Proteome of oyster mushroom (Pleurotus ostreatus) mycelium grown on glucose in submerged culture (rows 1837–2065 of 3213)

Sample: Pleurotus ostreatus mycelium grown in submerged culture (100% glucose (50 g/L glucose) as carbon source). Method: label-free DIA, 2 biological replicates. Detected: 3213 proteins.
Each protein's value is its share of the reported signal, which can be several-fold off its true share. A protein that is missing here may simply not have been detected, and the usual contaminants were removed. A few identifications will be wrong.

| rank | symbol | name | share (ppm) |
| --- | --- | --- | --- |
| 1837 | PLEOSDRAFT_1091296 | Phospholipid-transporting ATPase | 45 |
| 1838 | PLEOSDRAFT_1113782 | Metal ion binding | 45 |
| 1839 | PLEOSDRAFT_1097095 | Oxaloacetate acetylhydrolase | 45 |
| 1840 | PLEOSDRAFT_1043012 | Peptidyl-prolyl cis-trans isomerase | 45 |
| 1841 | PLEOSDRAFT_1109836 | MR_MLE domain-containing protein | 45 |
| 1842 | BNA1 | 3-hydroxyanthranilate 3,4-dioxygenase | 45 |
| 1843 | PLEOSDRAFT_1088041 | DOPA 4,5-dioxygenase | 45 |
| 1844 | PLEOSDRAFT_1090906 | CBS domain-containing protein | 45 |
| 1845 | PLEOSDRAFT_1111282 | Ser-Thr histidine kinase | 45 |
| 1846 | PLEOSDRAFT_1067958 | G-alpha-domain-containing protein | 45 |
| 1847 | PLEOSDRAFT_1047343 | Dynamin_M domain-containing protein | 45 |
| 1848 | PLEOSDRAFT_1055303 | UPF0428 protein CXorf56 homolog | 45 |
| 1849 | PLEOSDRAFT_35466 | PH domain-containing protein | 45 |
| 1850 | PLEOSDRAFT_1089493 | Peptidase C15, pyroglutamyl peptidase I-like protein | 45 |
| 1851 | PLEOSDRAFT_1016789 | 50S ribosomal protein L35 | 45 |
| 1852 | PLEOSDRAFT_1065683 | DUF1479-domain-containing protein | 45 |
| 1853 | PLEOSDRAFT_1068888 | Thioredoxin domain-containing protein | 45 |
| 1854 | PLEOSDRAFT_1092769 | General negative regulator of transcription subunit | 44 |
| 1855 | PLEOSDRAFT_1067626 | Glycoside hydrolase family 79 protein | 44 |
| 1856 | PLEOSDRAFT_49611 | ANK_REP_REGION domain-containing protein | 44 |
| 1857 | PLEOSDRAFT_1062519 | V-type proton ATPase subunit F | 44 |
| 1858 | PLEOSDRAFT_1097836 | MPN domain-containing protein | 44 |
| 1859 | PLEOSDRAFT_1069072 | Non-specific serine/threonine protein kinase | 44 |
| 1860 | PLEOSDRAFT_152654 | Phosphoglucomutase | 44 |
| 1861 | PLEOSDRAFT_61656 | Ubiquitin carboxyl-terminal hydrolase | 44 |
| 1862 | PLEOSDRAFT_156867 | S-adenosyl-L-methionine-dependent methyltransferase | 44 |
| 1863 | PLEOSDRAFT_1064075 | Bystin | 44 |
| 1864 | PLEOSDRAFT_1114090 | Cytochrome P450 | 44 |
| 1865 | PLEOSDRAFT_176449 | Nucleolar GTP-binding protein 1 | 44 |
| 1866 | PLEOSDRAFT_1071269 | Oxidoreductase | 44 |
| 1867 | PLEOSDRAFT_1035453 | DNA replication licensing factor MCM5 | 44 |
| 1868 | PLEOSDRAFT_1077069 | Trafficking protein particle complex subunit | 44 |
| 1869 | PLEOSDRAFT_1107566 | DUF155 domain-containing protein | 44 |
| 1870 | PLEOSDRAFT_1091617 | Cell cycle control protein | 44 |
| 1871 | SDH3 | Cytochrome b subunit of succinate dehydrogenase SDH3 | 44 |
| 1872 | PLEOSDRAFT_31888 | Galactose oxidase | 44 |
| 1873 | PLEOSDRAFT_1024884 | Vacuolar protein sorting-associated protein 29 | 44 |
| 1874 | PLEOSDRAFT_1107337 | Uncharacterized protein | 44 |
| 1875 | PLEOSDRAFT_1093639 | NAD(P)-binding protein | 44 |
| 1876 | PLEOSDRAFT_1041505 | Elongator complex protein 1 | 44 |
| 1877 | PLEOSDRAFT_1064474 | SET domain-containing protein | 44 |
| 1878 | PLEOSDRAFT_176495 | FAD_binding_3 domain-containing protein | 44 |
| 1879 | PLEOSDRAFT_1104435 | Dihydroxy-acid dehydratase | 44 |
| 1880 | PLEOSDRAFT_1099038 | Presequence translocated-associated motor subunit PAM17 | 44 |
| 1881 | PLEOSDRAFT_1113463 | Glutathione transferase | 44 |
| 1882 | PLEOSDRAFT_1088060 | Fatty acid hydroxylase domain-containing protein | 44 |
| 1883 | PLEOSDRAFT_1064750 | Ribosomal lysine N-methyltransferase 4 | 43 |
| 1884 | PLEOSDRAFT_1047912 | PIH1 domain-containing protein | 43 |
| 1885 | PLEOSDRAFT_1061144 | Protein kinase domain-containing protein | 43 |
| 1886 | PLEOSDRAFT_1033036 | Electron transfer flavoprotein-ubiquinone oxidoreductase | 43 |
| 1887 | PLEOSDRAFT_1088284 | PCI domain-containing protein | 43 |
| 1888 | PLEOSDRAFT_1076903 | Autophagy protein 5 | 43 |
| 1889 | PLEOSDRAFT_156968 | Cystathionine gamma-synthase | 43 |
| 1890 | PLEOSDRAFT_1064366 | HTH APSES-type domain-containing protein | 43 |
| 1891 | PLEOSDRAFT_1095084 | Cleavage and polyadenylation specificity factor subunit 5 | 43 |
| 1892 | PLEOSDRAFT_1106283 | ULP_PROTEASE domain-containing protein | 43 |
| 1893 | PLEOSDRAFT_1110655 | PHB domain-containing protein | 43 |
| 1894 | PLEOSDRAFT_1090284 | Peptidyl-prolyl cis-trans isomerase | 43 |
| 1895 | PLEOSDRAFT_1112872 | Threonine dehydratase | 43 |
| 1896 | PLEOSDRAFT_24928 | DNA-directed RNA polymerase subunit | 43 |
| 1897 | PLEOSDRAFT_1035256 | Signal peptidase complex subunit 2 | 43 |
| 1898 | PLEOSDRAFT_50385 | VID27 cytoplasmic protein-domain-containing protein | 43 |
| 1899 | PLEOSDRAFT_1036440 | Tubulin-specific chaperone A | 43 |
| 1900 | PLEOSDRAFT_21897 | Phosducin domain-containing protein | 43 |
| 1901 | PLEOSDRAFT_1035820 | CULLIN_2 domain-containing protein | 43 |
| 1902 | PLEOSDRAFT_1049926 | Glutathione S-transferase | 43 |
| 1903 | PLEOSDRAFT_1059225 | Fe2OG dioxygenase domain-containing protein | 43 |
| 1904 | PLEOSDRAFT_1069543 | ADK_lid domain-containing protein | 43 |
| 1905 | PLEOSDRAFT_176186 | RTA1-domain-containing protein | 43 |
| 1906 | PLEOSDRAFT_3756 | Apple domain-containing protein | 43 |
| 1907 | PLEOSDRAFT_1042229 | Mitochondrial carrier | 43 |
| 1908 | PLEOSDRAFT_1083150 | PUB domain-containing protein | 42 |
| 1909 | PLEOSDRAFT_1112721 | DUF4097 domain-containing protein | 42 |
| 1910 | PLEOSDRAFT_1069390 | High mobility group protein I/Y | 42 |
| 1911 | PLEOSDRAFT_1091179 | CBFD_NFYB_HMF domain-containing protein | 42 |
| 1912 | PLEOSDRAFT_1064331 | Arf-GAP domain-containing protein | 42 |
| 1913 | PLEOSDRAFT_41112 | Zn(2)-C6 fungal-type domain-containing protein | 42 |
| 1914 | PLEOSDRAFT_1076863 | SGL domain-containing protein | 42 |
| 1915 | PLEOSDRAFT_1092417 | EF-hand | 42 |
| 1916 | PLEOSDRAFT_171323 | Glycoside hydrolase family 95 protein | 42 |
| 1917 | PLEOSDRAFT_1087812 | CTP_transf_like domain-containing protein | 42 |
| 1918 | PLEOSDRAFT_1039515 | Dolichyl-phosphate-mannose--protein mannosyltransferase | 42 |
| 1919 | PLEOSDRAFT_1066660 | SET domain-containing protein | 42 |
| 1920 | PLEOSDRAFT_1038696 | Aminotran_1_2 domain-containing protein | 42 |
| 1921 | PLEOSDRAFT_1061666 | AA_kinase domain-containing protein | 42 |
| 1922 | PLEOSDRAFT_1071022 | WD_REPEATS_REGION domain-containing protein | 42 |
| 1923 | PLEOSDRAFT_1048275 | Mitochondrial tricarboxylate transporter | 42 |
| 1924 | PLEOSDRAFT_1092339 | Ribosomal protein L4 | 42 |
| 1925 | PIM1 | Lon protease homolog, mitochondrial | 42 |
| 1926 | PLEOSDRAFT_1038350 | C2H2-type domain-containing protein | 42 |
| 1927 | PLEOSDRAFT_1051820 | Ribosomal protein L14 | 42 |
| 1928 | PLEOSDRAFT_1113077 | Thioesterase/thiol ester dehydrase-isomerase | 42 |
| 1929 | PLEOSDRAFT_1031151 | Dephospho-CoA kinase | 42 |
| 1930 | PLEOSDRAFT_162343 | Mitochondrial ribosomal protein S19 | 42 |
| 1931 | PLEOSDRAFT_1109489 | DUF155 domain-containing protein | 41 |
| 1932 | LSM3 | U6 snRNA-associated Sm-like protein LSm3 | 41 |
| 1933 | PLEOSDRAFT_1106750 | Rhodanese domain-containing protein | 41 |
| 1934 | PLEOSDRAFT_1039188 | Protein transport protein SEC22 | 41 |
| 1935 | PLEOSDRAFT_49912 | Peptidase A2 domain-containing protein | 41 |
| 1936 | PLEOSDRAFT_1089962 | MFS domain-containing protein | 41 |
| 1937 | PLEOSDRAFT_1037207 | DNA replication licensing factor MCM3 | 41 |
| 1938 | PLEOSDRAFT_52821 | Protein kinase domain-containing protein | 41 |
| 1939 | PLEOSDRAFT_1067486 | Cytochrome b5 heme-binding domain-containing protein | 41 |
| 1940 | PLEOSDRAFT_1033752 | Histone acetyltransferase type B catalytic subunit | 41 |
| 1941 | PLEOSDRAFT_1113284 | Zn(2)-C6 fungal-type domain-containing protein | 41 |
| 1942 | PLEOSDRAFT_1040769 | M20_dimer domain-containing protein | 41 |
| 1943 | PLEOSDRAFT_1047754 | Ribosomal_L30 domain-containing protein | 41 |
| 1944 | PLEOSDRAFT_1105862 | Alanine--glyoxylate transaminase | 41 |
| 1945 | PLEOSDRAFT_1074656 | DHC_N1 domain-containing protein | 41 |
| 1946 | PLEOSDRAFT_1094077 | Ebp2-domain-containing protein | 41 |
| 1947 | PLEOSDRAFT_1035435 | Homoserine kinase | 41 |
| 1948 | PLEOSDRAFT_1049799 | NAD(P)-binding protein | 41 |
| 1949 | PLEOSDRAFT_166613 | Heat shock protein 70 | 41 |
| 1950 | PLEOSDRAFT_1056414 | Glycoside hydrolase family 5 protein | 41 |
| 1951 | PLEOSDRAFT_1058431 | TFIIS N-terminal domain-containing protein | 41 |
| 1952 | PLEOSDRAFT_1055245 | Isochorismatase domain-containing protein | 41 |
| 1953 | PLEOSDRAFT_157270 | SH3 domain-containing protein | 41 |
| 1954 | PLEOSDRAFT_25295 | Kinase-like protein | 41 |
| 1955 | PLEOSDRAFT_1066801 | Dihydroxy-acid dehydratase | 41 |
| 1956 | PLEOSDRAFT_1111462 | 50S ribosomal protein L17 | 41 |
| 1957 | PLEOSDRAFT_1046581 | Peptidase A1 domain-containing protein | 41 |
| 1958 | PLEOSDRAFT_41141 | RNA ligase (ATP) | 40 |
| 1959 | PLEOSDRAFT_1056653 | Ferrochelatase | 40 |
| 1960 | PLEOSDRAFT_1080922 | Peptidase_M24 domain-containing protein | 40 |
| 1961 | PLEOSDRAFT_1031458 | FAD/NAD(P)-binding domain-containing protein | 40 |
| 1962 | NDUFB7 | NADH dehydrogenase [ubiquinone] 1 beta subcomplex subunit 7 | 40 |
| 1963 | PLEOSDRAFT_158069 | TSPc domain-containing protein | 40 |
| 1964 | PLEOSDRAFT_1086297 | Ras GEF | 40 |
| 1965 | PLEOSDRAFT_170223 | RRM domain-containing protein | 40 |
| 1966 | PLEOSDRAFT_1112056 | THO complex subunit 2 | 40 |
| 1967 | PLEOSDRAFT_1054928 | SEC7 domain-containing protein | 40 |
| 1968 | PLEOSDRAFT_1063138 | BHLH domain-containing protein | 40 |
| 1969 | PLEOSDRAFT_52248 | HTH APSES-type domain-containing protein | 40 |
| 1970 | PLEOSDRAFT_1062771 | AP-2 complex subunit alpha | 40 |
| 1971 | PLEOSDRAFT_42414 | Tubulin gamma chain | 40 |
| 1972 | PLEOSDRAFT_1051773 | DUF1687-domain-containing protein | 40 |
| 1973 | PLEOSDRAFT_1112546 | Serine/threonine-protein phosphatase | 40 |
| 1974 | PLEOSDRAFT_1073399 | Elongator complex protein 3 | 40 |
| 1975 | PLEOSDRAFT_1053107 | Het-C-domain-containing protein | 40 |
| 1976 | PLEOSDRAFT_1088364 | NAD(P)-bd_dom domain-containing protein | 40 |
| 1977 | PLEOSDRAFT_1035794 | Ribosomal protein L10 | 40 |
| 1978 | PLEOSDRAFT_1091173 | Vacuolar protein sorting-associated protein 26 | 40 |
| 1979 | PLEOSDRAFT_1054092 | Phosphoglycerate mutase | 40 |
| 1980 | PLEOSDRAFT_1092424 | Amidase | 40 |
| 1981 | PLEOSDRAFT_1099178 | FUN14 domain-containing protein 1 | 40 |
| 1982 | PLEOSDRAFT_1091403 | Anaphase-promoting complex subunit 5 | 40 |
| 1983 | PLEOSDRAFT_1113559 | Septin-type G domain-containing protein | 40 |
| 1984 | PLEOSDRAFT_1057042 | Dbl-like domain-containing protein | 40 |
| 1985 | PLEOSDRAFT_1055057 | SSD domain-containing protein | 40 |
| 1986 | PLEOSDRAFT_1107143 | Non-specific serine/threonine protein kinase | 40 |
| 1987 | PLEOSDRAFT_24702 | Nudix hydrolase domain-containing protein | 40 |
| 1988 | PLEOSDRAFT_1064574 | Amino_oxidase domain-containing protein | 40 |
| 1989 | PLEOSDRAFT_1093782 | GTPase activating protein | 40 |
| 1990 | PLEOSDRAFT_1113282 | C3H1-type domain-containing protein | 40 |
| 1991 | PLEOSDRAFT_1035602 | Guanine nucleotide-binding protein alpha-2 subunit | 40 |
| 1992 | PLEOSDRAFT_48641 | N2227 domain-containing protein | 40 |
| 1993 | PLEOSDRAFT_1095042 | PKS_ER domain-containing protein | 40 |
| 1994 | PLEOSDRAFT_1075979 | Mitochondrial ribosomal protein L11 | 40 |
| 1995 | PLEOSDRAFT_25395 | PEBP-like protein | 40 |
| 1996 | PLEOSDRAFT_1045471 | Maintenance of ploidy protein mob2 | 40 |
| 1997 | PLEOSDRAFT_1040377 | MYND-type domain-containing protein | 39 |
| 1998 | PLEOSDRAFT_1093005 | PX domain-containing protein | 39 |
| 1999 | PLEOSDRAFT_1036345 | DLH domain-containing protein | 39 |
| 2000 | PLEOSDRAFT_1040478 | Phage protein | 39 |
| 2001 | PLEOSDRAFT_158548 | Stress-response A/B barrel domain-containing protein | 39 |
| 2002 | PLEOSDRAFT_1104952 | Hydrolase_4 domain-containing protein | 39 |
| 2003 | PLEOSDRAFT_1088650 | UBC core domain-containing protein | 39 |
| 2004 | PLEOSDRAFT_1065469 | Cytochrome P450 | 39 |
| 2005 | PLEOSDRAFT_1057122 | Glycoside hydrolase family 79 protein | 39 |
| 2006 | PLEOSDRAFT_1050854 | Ribosomal_S10 domain-containing protein | 39 |
| 2007 | PLEOSDRAFT_1092650 | Cation_ATPase_N domain-containing protein | 39 |
| 2008 | PLEOSDRAFT_159928 | Mitochondrial carrier | 39 |
| 2009 | PLEOSDRAFT_1057332 | Cadherin domain-containing protein | 39 |
| 2010 | PLEOSDRAFT_1093142 | Chitin synthase | 39 |
| 2011 | PLEOSDRAFT_1094292 | Protein kinase domain-containing protein | 39 |
| 2012 | PLEOSDRAFT_1012771 | KH domain-containing protein | 39 |
| 2013 | PLEOSDRAFT_174562 | Zn(2)-C6 fungal-type domain-containing protein | 39 |
| 2014 | PLEOSDRAFT_27293 | VWFA domain-containing protein | 39 |
| 2015 | PLEOSDRAFT_1087809 | UBC core domain-containing protein | 39 |
| 2016 | PLEOSDRAFT_1110485 | Inner nuclear membrane protein SRC1 | 39 |
| 2017 | PLEOSDRAFT_1075291 | Mannosyltransferase | 39 |
| 2018 | PLEOSDRAFT_1094203 | AAA-domain-containing protein | 39 |
| 2019 | PLEOSDRAFT_1054901 | Yos1-like protein | 39 |
| 2020 | PLEOSDRAFT_1098775 | Threonine synthase | 38 |
| 2021 | PLEOSDRAFT_1058366 | CCCH finger DNA binding protein | 38 |
| 2022 | PLEOSDRAFT_1037277 | Trafficking protein particle complex subunit | 38 |
| 2023 | NDUFA6 | NDUFA6, NADH-ubiquinone oxidoreductase 14.8 kDa | 38 |
| 2024 | PLEOSDRAFT_1080466 | FAA_hydrolase domain-containing protein | 38 |
| 2025 | PLEOSDRAFT_16482 | LUC7-domain-containing protein | 38 |
| 2026 | PLEOSDRAFT_1101116 | Peptidase A1 domain-containing protein | 38 |
| 2027 | PLEOSDRAFT_1110177 | Glycoside hydrolase family 92 protein | 38 |
| 2028 | PLEOSDRAFT_1049780 | Isomerase YbhE | 38 |
| 2029 | PLEOSDRAFT_1107467 | Homoaconitase, mitochondrial | 38 |
| 2030 | PLEOSDRAFT_1074900 | Glycoside hydrolase family 3 protein | 38 |
| 2031 | PLEOSDRAFT_1043990 | Glutaredoxin domain-containing protein | 38 |
| 2032 | PLEOSDRAFT_1074314 | PITH domain-containing protein | 38 |
| 2033 | PLEOSDRAFT_1066329 | ENTH domain-containing protein | 38 |
| 2034 | PLEOSDRAFT_1030007 | Chalcone-flavanone isomerase | 38 |
| 2035 | PLEOSDRAFT_1056091 | Manganese lipoxygenase | 37 |
| 2036 | PLEOSDRAFT_1087553 | GMC_OxRdtase_N domain-containing protein | 37 |
| 2037 | PLEOSDRAFT_1036752 | Sterol 3-beta-glucosyltransferase | 37 |
| 2038 | PLEOSDRAFT_28718 | Copper radical oxidase | 37 |
| 2039 | PLEOSDRAFT_172522 | Plant-expansin-like protein | 37 |
| 2040 | PLEOSDRAFT_19829 | CN hydrolase domain-containing protein | 37 |
| 2041 | PLEOSDRAFT_1056747 | Coatomer subunit zeta | 37 |
| 2042 | PLEOSDRAFT_1098934 | PKS_ER domain-containing protein | 37 |
| 2043 | PLEOSDRAFT_1050814 | RNA helicase | 37 |
| 2044 | PLEOSDRAFT_1043832 | Histone H2A | 37 |
| 2045 | PLEOSDRAFT_1091773 | Cyclase | 37 |
| 2046 | PLEOSDRAFT_1039169 | Tr-type G domain-containing protein | 37 |
| 2047 | PLEOSDRAFT_1042742 | WW domain-containing protein | 37 |
| 2048 | PLEOSDRAFT_1034094 | DUF1776 domain-containing protein | 37 |
| 2049 | PLEOSDRAFT_1036431 | Sec3-PIP2_bind domain-containing protein | 37 |
| 2050 | PLEOSDRAFT_34850 | Non-ribosomal peptide synthetase | 37 |
| 2051 | PLEOSDRAFT_1033063 | HCP-like protein | 37 |
| 2052 | PLEOSDRAFT_39954 | NTP_transferase domain-containing protein | 37 |
| 2053 | PLEOSDRAFT_1087983 | GED domain-containing protein | 37 |
| 2054 | PLEOSDRAFT_1111711 | EF-hand domain-containing protein | 37 |
| 2055 | PLEOSDRAFT_1061040 | CSN8_PSD8_EIF3K domain-containing protein | 37 |
| 2056 | PLEOSDRAFT_51422 | RhoGAP-domain-containing protein | 37 |
| 2057 | PLEOSDRAFT_1061222 | ARM repeat-containing protein | 37 |
| 2058 | PLEOSDRAFT_1087490 | 4HBT domain-containing protein | 37 |
| 2059 | PLEOSDRAFT_1092720 | GFO_IDH_MocA domain-containing protein | 37 |
| 2060 | PLEOSDRAFT_1092218 | Eukaryotic translation initiation factor 3 subunit K | 37 |
| 2061 | PLEOSDRAFT_1051309 | C2H2-type domain-containing protein | 37 |
| 2062 | PLEOSDRAFT_1063998 | ANK_REP_REGION domain-containing protein | 37 |
| 2063 | PLEOSDRAFT_1111664 | PB1 domain-containing protein | 37 |
| 2064 | PLEOSDRAFT_1063644 | Alcohol acetyltransferase | 36 |
| 2065 | PLEOSDRAFT_1096689 | Fe2OG dioxygenase domain-containing protein | 36 |